Proteome of primary bovine skeletal muscle myoblasts in growth medium (rows 1–282 of 4809)

Myoblast lines were derived from several cattle skeletal muscles by enzymatic digestion and pre-plating, then expanded on a growth medium with fetal bovine serum, horse serum and basic fibroblast growth factor (bFGF), which keeps the cells dividing and undifferentiated. Such primary cultures also carry fibroblasts and fibro-adipogenic progenitors, so they are a mixed population rather than pure muscle precursors. These cells are the starting material for cultivated meat, which aims to turn them into muscle fibres in vitro.

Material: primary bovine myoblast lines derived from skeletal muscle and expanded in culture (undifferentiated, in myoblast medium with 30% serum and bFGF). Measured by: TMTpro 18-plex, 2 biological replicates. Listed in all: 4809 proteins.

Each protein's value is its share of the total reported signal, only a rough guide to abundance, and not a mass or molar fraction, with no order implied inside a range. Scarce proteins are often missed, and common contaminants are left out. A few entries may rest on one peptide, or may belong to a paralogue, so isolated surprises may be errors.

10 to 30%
  H2BC15 – Histone H2B type 1-N

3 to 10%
  P0C0S9 – Histone H2A type 1

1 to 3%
  ACTA2 – Actin, aortic smooth muscle
  H1-2 – Histone H1.2
  LOC524236 – Histone H2A
  NACA – Nascent polypeptide-associated complex subunit alpha
  P68432 – Histone H3.1
  P81947 – Tubulin alpha-1B chain
  VIM – Vimentin

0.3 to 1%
  ACTB – Actin, cytoplasmic 1
  ANXA2 – Annexin A2
  ATP5F1B – ATP synthase F(1) complex catalytic subunit beta, mitochondrial
  GAPDH – Glyceraldehyde-3-phosphate dehydrogenase
  H1-4 – Histone cluster 1 H1 family member e
  H2BC26 – Histone H2B
  HMGN2 – Non-histone chromosomal protein HMG-17
  HSP90AB1 – Heat shock protein HSP 90-beta
  PPIB – Peptidyl-prolyl cis-trans isomerase B
  RPS27A – Ubiquitin-ribosomal protein eS31 fusion protein
  RPS3 – Small ribosomal subunit protein uS3
  RPS9 – Small ribosomal subunit protein uS4
  SLC25A5 – ADP/ATP translocase 2

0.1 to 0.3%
  A0A3Q1MFC3 – Protein S100
  A0A3Q1NJR8 – Antithrombin-III
  ACTA1 – Actin, alpha skeletal muscle
  ACTN4 – Alpha-actinin-4
  ANXA1 – Annexin A1
  ANXA5 – Annexin
  ARHGDIA – Rho GDP-dissociation inhibitor 1
  ARPC4 – Actin-related protein 2/3 complex subunit 4
  ATP5F1A – ATP synthase F(1) complex subunit alpha, mitochondrial
  ATP5F1C – ATP synthase F(1) complex subunit gamma, mitochondrial
  CALU – Calumenin
  CAPG – Macrophage-capping protein
  CAV1 – Caveolin-1
  CD9 – CD9 antigen
  CFL1 – Cofilin-1
  CRIP1 – Cysteine-rich protein 1
  CS – Citrate synthase, mitochondrial
  CTSK – Cathepsin K
  CTSZ – Cathepsin Z
  ECHS1 – Enoyl-CoA hydratase, mitochondrial
  EEF1A1 – Elongation factor 1-alpha 1
  EEF1G – Elongation factor 1-gamma
  EEF2 – Elongation factor 2
  EIF4A1 – Eukaryotic initiation factor 4A-I
  ENO1 – Alpha-enolase
  FKBP1A – Peptidyl-prolyl cis-trans isomerase FKBP1A
  H2AZ1 – Histone H2A.Z
  H3-3A – Histone H3.3
  HNRNPA2B1 – Heterogeneous nuclear ribonucleoproteins A2/B1
  HNRNPAB – Heterogeneous nuclear ribonucleoprotein A/B
  HNRNPD – Heterogeneous nuclear ribonucleoprotein D
  HSP90AA1 – Heat shock protein HSP 90-alpha
  HSP90B1 – Endoplasmin
  HSPA5 – Endoplasmic reticulum chaperone BiP
  HSPA8 – Heat shock cognate 71 kDa protein
  HSPD1 – 60 kDa heat shock protein, mitochondrial
  LMNA – Lamin A/C
  LOC526226 – Histone H4
  MSN – Moesin
  MT-CO2 – Cytochrome c oxidase subunit 2
  MYL12B – Myosin regulatory light chain 12B
  NCL – Nucleolin
  NPC2 – NPC intracellular cholesterol transporter 2
  NPM1 – Nucleophosmin
  P4HB – Protein disulfide-isomerase
  PFN1 – Profilin-1
  PGK1 – Phosphoglycerate kinase 1
  PPIA – Peptidyl-prolyl cis-trans isomerase A
  PRDX1 – Peroxiredoxin-1
  PSMB7 – Proteasome subunit beta
  RAB1B – Ras-related protein Rab-1B
  RBMX – RNA-binding motif protein, X chromosome
  RPL10 – Large ribosomal subunit protein uL16
  RPL10A – Large ribosomal subunit protein uL1
  RPL11 – Large ribosomal subunit protein uL5
  RPL13 – Large ribosomal subunit protein eL13
  RPL13A – Large ribosomal subunit protein uL13
  RPL15 – Large ribosomal subunit protein eL15
  RPL18 – Large ribosomal subunit protein eL18
  RPL21 – Similar to ribosomal protein L21
  RPL23 – Large ribosomal subunit protein uL14
  RPL23A – Large ribosomal subunit protein uL23
  RPL24 – Large ribosomal subunit protein eL24
  RPL27 – Large ribosomal subunit protein eL27
  RPL28 – Large ribosomal subunit protein eL28
  RPL29 – Large ribosomal subunit protein eL29
  RPL30 – Large ribosomal subunit protein eL30
  RPL31 – Large ribosomal subunit protein eL31
  RPL32 – Large ribosomal subunit protein eL32
  RPL34 – Ribosomal protein L34
  RPL35 – Large ribosomal subunit protein uL29
  RPL35A – Large ribosomal subunit protein eL33
  RPL36A – Large ribosomal subunit protein eL42
  RPL5 – Large ribosomal subunit protein uL18
  RPL6 – Large ribosomal subunit protein eL6
  RPL7A – Large ribosomal subunit protein eL8
  RPL8 – Large ribosomal subunit protein uL2
  RPS10 – Small ribosomal subunit protein eS10
  RPS13 – Small ribosomal subunit protein uS15
  RPS15A – Small ribosomal subunit protein uS8
  RPS16 – Small ribosomal subunit protein uS9
  RPS18 – Small ribosomal subunit protein uS13
  RPS19 – Small ribosomal subunit protein eS19
  RPS23 – Small ribosomal subunit protein uS12
  RPS24 – Small ribosomal subunit protein eS24
  RPS28 – Small ribosomal subunit protein eS28
  RPS4Y1 – 40S ribosomal protein S4
  RPS7 – Small ribosomal subunit protein eS7
  RPS8 – Small ribosomal subunit protein eS8
  S100A10 – Protein S100-A10
  SERPINH1 – Serpin H1
  SLC25A3 – Solute carrier family 25 member 3
  SLC25A6 – ADP/ATP translocase 3
  ST13 – Heat shock 70kD protein binding protein
  TPM4 – Tropomyosin 4
  TPT1 – Translationally-controlled tumor protein
  TUBA1A – Tubulin alpha chain
  TUBB5 – Tubulin beta-5 chain
  TUBB6 – Tubulin beta-6 chain
  TXN – Thioredoxin
  VDAC1 – Non-selective voltage-gated ion channel VDAC1
  VDAC2 – Non-selective voltage-gated ion channel VDAC2
  YWHAG – 14-3-3 protein gamma
  YWHAZ – 14-3-3 protein zeta/delta

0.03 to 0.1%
  A0A3Q1LFQ2 – Uncharacterized protein
  A0A3Q1LGJ2 – SUB1 regulator of transcription
  A0A3Q1LUE9 – Ig-like domain-containing protein
  A0A3Q1M6V4 – Small nuclear ribonucleoprotein D3 polypeptide
  A0A3Q1MCZ2 – RRM domain-containing protein
  A0A3Q1MFU7 – Protein arginine methyltransferase 1
  A0A3Q1N116 – High mobility group AT-hook 1
  ACTN1 – Alpha-actinin-1
  ACTR2 – Actin-related protein 2
  ACTR3 – Actin-related protein 3
  ALDOA – Fructose-bisphosphate aldolase
  APOD – Apolipoprotein D
  ARF1 – ADP-ribosylation factor 1
  ARF4 – ADP-ribosylation factor 4
  ARL8B – ADP-ribosylation factor-like protein 8B
  ARPC3 – Actin-related protein 2/3 complex subunit 3
  ATP5F1E – ATP synthase F(1) complex subunit epsilon, mitochondrial
  ATP6V1B2 – V-type proton ATPase subunit B, brain isoform
  CALR – Calreticulin
  CANX – Calnexin
  CAV3 – Caveolin-3
  CAVIN1 – Caveolae associated protein 1
  CCT2 – T-complex protein 1 subunit beta
  CCT5 – Chaperonin containing TCP1 subunit 5
  CCT8 – T-complex protein 1 subunit theta
  CD44 – CD44 antigen
  CD63 – CD63 antigen
  CERS2 – Ceramide synthase 2
  CKAP4 – Cytoskeleton associated protein 4
  CLPTM1L – Lipid scramblase CLPTM1L
  CNN3 – Calponin-3
  COL6A2 – Collagen type VI alpha 2 chain
  CSRP1 – Cysteine and glycine-rich protein 1
  CYB5R3 – NADH-cytochrome b5 reductase 3
  CYCS – Cytochrome c
  DES – Desmin
  DLST – Dihydrolipoyllysine-residue succinyltransferase component of 2-oxoglutarate dehydrogenase complex, mitochondrial
  EEF1B – Elongation factor 1-beta
  EEF1D – Elongation factor 1-delta
  EIF1AX – Eukaryotic translation initiation factor 1A X-linked
  EIF3M – Eukaryotic translation initiation factor 3 subunit M
  EIF5A – Eukaryotic translation initiation factor 5A-1
  EZR – Ezrin
  F1MMR8 – Nudix hydrolase 5
  F1MW27 – WD repeat domain 45B
  FAU – Small ribosomal subunit protein eS30
  FHL2 – Four and a half LIM domains protein 2
  FIS1 – Mitochondrial fission 1 protein
  FKBP10 – Peptidyl-prolyl cis-trans isomerase FKBP10
  FLNA – Filamin A
  FN1 – Fibronectin
  GABARAP – Gamma-aminobutyric acid receptor-associated protein
  GLUD1 – Glutamate dehydrogenase 1, mitochondrial
  GNAI3 – G protein subunit alpha i3
  GOT2 – Aspartate aminotransferase, mitochondrial
  GPI – Glucose-6-phosphate isomerase
  H1-10 – H1 histone family member X
  H1-3 – Histone H1.3
  HM13 – Histocompatibility minor 13
  HMGB1 – High mobility group protein B1
  HNRNPA1 – Heterogeneous nuclear ribonucleoprotein A1
  HNRNPF – Heterogeneous nuclear ribonucleoprotein F
  HNRNPH1 – Heterogeneous nuclear ribonucleoprotein H1
  HNRNPK – Heterogeneous nuclear ribonucleoprotein K
  HNRNPM – Heterogeneous nuclear ribonucleoprotein M
  HNRNPU – Heterogeneous nuclear ribonucleoprotein U
  HSPA1B – Heat shock 70 kDa protein 1B
  HSPA9 – Stress-70 protein, mitochondrial
  ITGA5 – Integrin alpha-5
  LDHA – L-lactate dehydrogenase A chain
  LGALS1 – Galectin-1
  LOC107131556 – Histone H4
  MDH2 – Malate dehydrogenase, mitochondrial
  MESD – LRP chaperone MESD
  MFGE8 – Lactadherin
  MGST1 – Microsomal glutathione S-transferase 1
  MLEC – MLEC protein
  MMP14 – Matrix metalloproteinase-14
  MYH9 – Myosin heavy chain 9
  NAP1L1 – Nucleosome assembly protein 1-like 1
  NCSTN – Nicastrin
  NDUFB9 – NADH dehydrogenase [ubiquinone] 1 beta subcomplex subunit 9
  NDUFS7 – NADH dehydrogenase [ubiquinone] iron-sulfur protein 7, mitochondrial
  NIPSNAP2 – Glioblastoma amplified sequence
  NME2 – Nucleoside diphosphate kinase B
  P13752 – BOLA class I histocompatibility antigen, alpha chain BL3-6
  P4HA2 – Prolyl 4-hydroxylase subunit alpha 2
  PABPC1 – Polyadenylate-binding protein 1
  PCBP1 – Poly(rC)-binding protein 1
  PDAP1 – PDGFA associated protein 1
  PDIA3 – Protein disulfide-isomerase
  PEBP1 – Phosphatidylethanolamine-binding protein 1
  PGAM1 – Phosphoglycerate mutase 1
  PHB2 – Prohibitin-2
  PKM – Pyruvate kinase
  PLAUR – Urokinase plasminogen activator surface receptor
  PLEC – Plectin
  PLS3 – Plastin-3
  PSMA4 – Proteasome subunit alpha type-4
  PSMA5 – Proteasome subunit alpha type-5
  PSMA7 – Proteasome subunit alpha type-7
  PURB – Purine rich element binding protein B
  RAB11B – Ras-related protein Rab-11B
  RAB1A – RAB1A, member RAS oncogene family
  RAB2A – RAB2A, member RAS oncogene family
  RAB7A – Ras-related protein Rab-7a
  RAC1 – Ras-related C3 botulinum toxin substrate 1
  RACK1 – Small ribosomal subunit protein RACK1
  RCN1 – Reticulocalbin 1
  RNH1 – Ribonuclease/angiogenin inhibitor 1
  RPL17 – Large ribosomal subunit protein uL22
  RPL18A – Large ribosomal subunit protein eL20
  RPL19 – Large ribosomal subunit protein eL19
  RPL3 – Large ribosomal subunit protein uL3
  RPL37 – Large ribosomal subunit protein eL37
  RPL4 – Large ribosomal subunit protein uL4
  RPL7 – Large ribosomal subunit protein uL30
  RPLP0 – Large ribosomal subunit protein uL10
  RPS2 – Small ribosomal subunit protein uS5
  RPS25 – Small ribosomal subunit protein eS25
  RPS26 – Small ribosomal subunit protein eS26
  RPS29 – Small ribosomal subunit protein uS14
  RPS3A – Small ribosomal subunit protein eS1
  RPS5 – Small ribosomal subunit protein uS7
  RPS6 – Small ribosomal subunit protein eS6
  RRAS2 – RAS related 2
  RRBP1 – Ribosome binding protein 1
  S100A16 – Protein S100-A16
  S100A4 – Protein S100-A4
  SHMT2 – Serine hydroxymethyltransferase, mitochondrial
  SLC39A7 – Solute carrier family 39 (Zinc transporter), member 7
  SNRPA – U1 small nuclear ribonucleoprotein A
  SNRPB – Small nuclear ribonucleoprotein-associated protein B'
  SNRPD2 – Small nuclear ribonucleoprotein Sm D2
  SRSF1 – Serine/arginine-rich splicing factor 1
  SRSF2 – Serine/arginine-rich splicing factor 2
  SRSF3 – Serine/arginine-rich splicing factor 3
  SRSF6 – Serine/arginine-rich-splicing factor 6
  SSR3 – Translocon-associated protein subunit gamma
  SSR4 – Translocon-associated protein subunit delta
  SUCLG1 – Succinate--CoA ligase [ADP/GDP-forming] subunit alpha, mitochondrial
  SYNCRIP – Synaptotagmin binding cytoplasmic RNA interacting protein
  TCP1 – T-complex protein 1 subunit alpha
  TMED2 – RNP24
  TMED7 – TMED7 protein
  TOMM20 – Mitochondrial import receptor subunit TOM20 homolog
  TPI1 – Triosephosphate isomerase
  TPM1 – Tropomyosin alpha-1 chain
  TRA2B – Transformer-2 protein homolog beta
  TUBB2A – Tubulin beta chain
  UQCR10 – Cytochrome b-c1 complex subunit 9
  UQCRC2 – Cytochrome b-c1 complex subunit 2, mitochondrial
  VAPA – Vesicle-associated membrane protein-associated protein A
  VCL – Vinculin
  VDAC3 – Non-selective voltage-gated ion channel VDAC3
  YWHAH – 14-3-3 protein eta

The most abundant proteins are the usual ones of dividing adherent cells: histones, tubulin, vimentin, cytoplasmic actin, ribosomal proteins, chaperones and glycolytic enzymes. Smooth-muscle actin (ACTA2) ranks well above skeletal actin (ACTA1), which fits a mesenchymal, partly fibroblast-like culture that has not yet built sarcomeres.